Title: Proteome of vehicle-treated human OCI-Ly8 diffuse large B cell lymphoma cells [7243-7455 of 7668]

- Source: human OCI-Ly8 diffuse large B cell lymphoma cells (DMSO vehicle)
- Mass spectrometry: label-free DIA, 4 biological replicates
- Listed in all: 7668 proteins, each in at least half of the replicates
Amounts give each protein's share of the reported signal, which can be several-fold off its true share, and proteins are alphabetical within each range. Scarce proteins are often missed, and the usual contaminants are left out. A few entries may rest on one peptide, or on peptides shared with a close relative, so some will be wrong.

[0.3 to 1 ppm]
Beta-alanine-activating enzyme (AASDH); Monoacylglycerol lipase ABHD2 (ABHD2); Lysosomal acid phosphatase (ACP2); Acetyl-coenzyme A synthetase, cytoplasmic (ACSS2); Activin receptor type-1 (ACVR1); tRNA-specific adenosine deaminase 1 (ADAT1); 1-acyl-sn-glycerol-3-phosphate acyltransferase delta (AGPAT4); Anaphase-promoting complex subunit 15 (ANAPC15); Ankyrin repeat domain-containing protein 54 (ANKRD54); AP-1 complex subunit sigma-3 (AP1S3); AP-3 complex subunit mu-2 (AP3M2); Gamma-secretase subunit APH-1B (APH1B); Rho GTPase-activating protein 42 (ARHGAP42); ADP-ribosylation factor-like protein 17 (ARL17A); Armadillo repeat-containing protein 5 (ARMC5); Asparagine synthetase domain-containing protein 1 (ASNSD1); Breast carcinoma-amplified sequence 4 (BCAS4); Protein bicaudal D homolog 1 (BICD1); Bromodomain and PHD finger-containing protein 3 (BRPF3); C2 domain-containing protein 3 (C2CD3); UPF0669 protein C6orf120 (C6orf120); Coiled-coil domain-containing protein 28A (CCDC28A).
Coiled-coil domain-containing protein 71 (CCDC71); Codanin-1 (CDAN1); Cyclin-dependent kinase 14 (CDK14); Centromere protein T (CENPT); Centromere protein W (CENPW); Centrosomal protein of 164 kDa (CEP164); C-type lectin domain family 2 member B (CLEC2B); Carboxypeptidase M (CPM); Protein cramped-like (CRAMP1); Diacylglycerol O-acyltransferase 1 (DGAT1); Diacylglycerol kinase theta (DGKQ); Desmoplakin (DSP); ER degradation-enhancing alpha-mannosidase-like protein 2 (EDEM2); Protein FAM117A (FAM117A); Protein FAM221A (FAM221A); Protein FAM83G (FAM83G); Protein FAM8A1 (FAM8A1); F-box/LRR-repeat protein 20 (FBXL20); F-box/LRR-repeat protein 6 (FBXL6); F-box only protein 46 (FBXO46); Peptidyl-prolyl cis-trans isomerase FKBP7 (FKBP7); Frizzled-6 (FZD6).
GTP cyclohydrolase 1 (GCH1); Beta-1,3-galactosyl-O-glycosyl-glycoprotein beta-1,6-N-acetylglucosaminyltransferase (GCNT1); GRB2-related adapter protein 2 (GRAP2); Hyaluronan and proteoglycan link protein 3 (HAPLN3); DNA-binding protein inhibitor ID-3 (ID3); Intraflagellar transport protein 122 homolog (IFT122); Intraflagellar transport protein 56 (IFT56); Intraflagellar transport protein 88 homolog (IFT88); Interleukin-13 receptor subunit alpha-1 (IL13RA1); Interleukin-17 receptor A (IL17RA); SOSS complex subunit C (INIP); Integrator complex subunit 6-like (INTS6L); Inositol polyphosphate multikinase (IPMK); Inositol-trisphosphate 3-kinase B (ITPKB); Jerky protein homolog-like (JRKL); Putative monooxygenase p33MONOX (KIAA1191); Kelch-like protein 12 (KLHL12); Protein LBH (LBH); Leucine-rich repeats and immunoglobulin-like domains protein 2 (LRIG2); Low-density lipoprotein receptor-related protein 5 (LRP5); Leucine-rich repeat-containing protein 25 (LRRC25); Leucine-rich repeat-containing protein 28 (LRRC28).
Induced myeloid leukemia cell differentiation protein Mcl-1 (MCL1); Cytochrome b (MT-CYB); Structure-specific endonuclease subunit MUS81 (MUS81); N-alpha-acetyltransferase 11 (NAA11); NADH dehydrogenase [ubiquinone] flavoprotein 3, mitochondrial (NDUFV3); Magnesium transporter NIPA1 (NIPA1); Protein NLRC5 (NLRC5); Protein kinase C and casein kinase substrate in neurons protein 3 (PACSIN3); Pantothenate kinase 3 (PANK3); Protein-L-isoaspartate O-methyltransferase domain-containing protein 2 (PCMTD2); [Pyruvate dehydrogenase [acetyl-transferring]]-phosphatase 2, mitochondrial (PDP2); Homeobox protein PKNOX1 (PKNOX1); Patatin-like phospholipase domain-containing protein 4 (PNPLA4); Podocalyxin (PODXL); DNA polymerase theta (POLQ); Protein phosphatase 1 regulatory subunit 3E (PPP1R3E); Serine/threonine-protein phosphatase 2A regulatory subunit B'' subunit gamma (PPP2R3C); cAMP-dependent protein kinase catalytic subunit PRKX (PRKX/PRKY); Peroxiredoxin-like 2C (PRXL2C); Proline-serine-threonine phosphatase-interacting protein 1 (PSTPIP1); PWWP domain-containing protein 2B (PWWP2B); R3H domain-containing protein 4 (R3HDM4).
Calcipressin-1 (RCAN1); Regulator of G-protein signaling 3 (RGS3); Rhophilin-2 (RHPN2); E3 ubiquitin-protein ligase RNF216 (RNF216); RUN domain-containing protein 1 (RUNDC1); SAM domain-containing protein SAMSN-1 (SAMSN1); Short coiled-coil protein (SCOC); Histone-lysine N-methyltransferase SETD5 (SETD5); Swi5-dependent recombination DNA repair protein 1 homolog (SFR1); SH3 and PX domain-containing protein 2A (SH3PXD2A); E3 ubiquitin-protein ligase SHPRH (SHPRH); Natural resistance-associated macrophage protein 2 (SLC11A2); Solute carrier family 12 member 6 (SLC12A6); MFS-type transporter SLC18B1 (SLC18B1); Mitochondrial coenzyme A transporter SLC25A42 (SLC25A42); Equilibrative nucleoside transporter 2 (SLC29A2); Nucleotide sugar transporter SLC35D1 (SLC35D1); Small integral membrane protein 11 (SMIM11); Sorbin and SH3 domain-containing protein 2 (SORBS2); Transcription factor Spi-B (SPIB); Kunitz-type protease inhibitor 1 (SPINT1); Single-stranded DNA-binding protein 3 (SSBP3).
Afadin- and alpha-actinin-binding protein (SSX2IP); CMP-N-acetylneuraminate-beta-galactosamide-alpha-2,3-sialyltransferase 4 (ST3GAL4); Lactosylceramide alpha-2,3-sialyltransferase (ST3GAL5); CMP-N-acetylneuraminate-poly-alpha-2,8-sialyltransferase (ST8SIA4); StAR-related lipid transfer protein 9 (STARD9/KIF9); Transcriptional adapter 2-alpha (TADA2A); Tudor domain-containing protein 3 (TDRD3); Mitochondrial import inner membrane translocase subunit Tim9 (TIMM9); Toll-like receptor 7 (TLR7); Transmembrane protein 168 (TMEM168); Mechanosensitive cation channel TMEM63A (TMEM63A); Tumor necrosis factor receptor superfamily member 1A (TNFRSF1A); Protein Tob2 (TOB2); Tubulin polyglutamylase complex subunit 1 (TPGS1); E3 ubiquitin-protein ligase TRIM34 (TRIM34); Testis-specific Y-encoded-like protein 2 (TSPYL2); Tetratricopeptide repeat protein 17 (TTC17); Tubby-related protein 3 (TULP3); Dicarboxylate carrier SLC25A8 (UCP2); Ubiquinol-cytochrome c reductase complex assembly factor 4 (UQCC4); WD repeat-containing protein 20 (WDR20); WASP homolog-associated protein with actin, membranes and microtubules (WHAMM).
Zinc finger and BTB domain-containing protein 9 (ZBTB9); Protein zer-1 homolog (ZER1); Zinc finger homeobox protein 3 (ZFHX3); Zinc fingers and homeoboxes protein 1, isoform 2 (ZHX1-C8orf76/C8orf76); Zinc finger protein 100 (ZNF100); Zinc finger protein 16 (ZNF16); Zinc finger protein 202 (ZNF202); Zinc finger protein 317 (ZNF317); Zinc finger protein 408 (ZNF408); Zinc finger protein 445 (ZNF445); Zinc finger protein 532 (ZNF532); Zinc finger protein 724 (ZNF724/ZNF708/ZNF273); U2 small nuclear ribonucleoprotein auxiliary factor 35 kDa subunit-related protein 2 (ZRSR2/ZRSR2P1); Zinc finger SWIM domain-containing protein 1 (ZSWIM1).

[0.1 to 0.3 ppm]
ATP-binding cassette sub-family C member 10 (ABCC10/ABCC6); Protein angel homolog 1 (ANGEL1); Amyloid-beta A4 precursor protein-binding family A member 3 (APBA3); DNA dC->dU-editing enzyme APOBEC-3D (APOBEC3D); Cotranscriptional regulator ARB2A (ARB2A); ADP-ribosylation factor-related protein 1 (ARFRP1); Polycomb group protein ASXL1 (ASXL1); Transcription factor IIIB 50 kDa subunit (BRF2); Coiled-coil domain-containing protein 126 (CCDC126).
T-complex protein 1 subunit zeta-2 (CCT6B); Cyclin-dependent kinase 16 (CDK16/CDK18); Centrosomal protein of 295 kDa (CEP295); Cilia- and flagella-associated protein 410 (CFAP410); Carbohydrate sulfotransferase 4 (CHST4); Cytochrome c oxidase assembly protein COX11, mitochondrial (COX11); Cysteine-rich and transmembrane domain-containing protein 1 (CYSTM1); DDB1- and CUL4-associated factor 12 (DCAF12); Cell adhesion molecule DSCAML1 (DSCAML1).
Protein EVI2B (EVI2B); Fanconi anemia core complex-associated protein 100 (FAAP100); Vitamin K-dependent gamma-carboxylase (GGCX); Tyrosine-protein kinase HCK (HCK); Histone deacetylase 9 (HDAC9); Probable E3 ubiquitin-protein ligase HERC3 (HERC3); HIG1 domain family member 1C (HIGD1C/HIGD1A); Insulin-like growth factor 1 receptor (IGF1R); Kelch domain-containing protein 2 (KLHDC2).
Serine/threonine-protein kinase LATS1 (LATS1); Mitogen-activated protein kinase kinase kinase kinase 3 (MAP4K3); Muscleblind-like protein 3 (MBNL3); Hippocampus abundant transcript 1 protein (MFSD14A); E3 ubiquitin-protein ligase MIB2 (MIB2); Molybdenum cofactor sulfurase (MOCOS); N-acetylglucosamine-1-phosphodiester alpha-N-acetylglucosaminidase (NAGPA); Peroxisomal coenzyme A diphosphatase NUDT7 (NUDT7); Progestin and adipoQ receptor family member 3 (PAQR3).
Pre-B-cell leukemia transcription factor 3 (PBX3); Phosphatase and actin regulator 2 (PHACTR2); Pituitary homeobox 1 (PITX1); Ras and Rab interactor 3 (RIN3); E3 ubiquitin-protein ligase RNF5 (RNF5); Solute carrier organic anion transporter family member 4A1 (SLCO4A1); SMC5-SMC6 complex localization factor protein 1 (SLF1); Stannin (SNN); U11/U12 small nuclear ribonucleoprotein 25 kDa protein (SNRNP25).
Spermatogenesis-associated protein 33 (SPATA33); Protein phosphatase Slingshot homolog 1 (SSH1); Syntaxin-binding protein 5 (STXBP5); Suppressor of fused homolog (SUFU); Transcription initiation protein SPT3 homolog (SUPT3H); TRPM8 channel-associated factor 2 (TCAF2); TCF3 fusion partner (TFPT); Mitochondrial import inner membrane translocase subunit Tim8 A (TIMM8A); Transmembrane protein 128 (TMEM128).
Transmembrane protein 184C (TMEM184C); Tumor necrosis factor receptor superfamily member 13C (TNFRSF13C); Tetraspanin-4 (TSPAN4); UBAP1-MVB12-associated (UMA)-domain containing protein 1 (UMAD1); Ubiquitin carboxyl-terminal hydrolase 32 (USP32); WD repeat domain phosphoinositide-interacting protein 4 (WDR45); WD repeat-containing protein 54 (WDR54); Winged helix repair factor 1 (WHR1); Palmitoyltransferase ZDHHC12 (ZDHHC12).
Palmitoyltransferase ZDHHC21 (ZDHHC21); Zinc finger protein 3 (ZNF3); Zinc finger protein 385A (ZNF385A); Zinc finger protein 395 (ZNF395).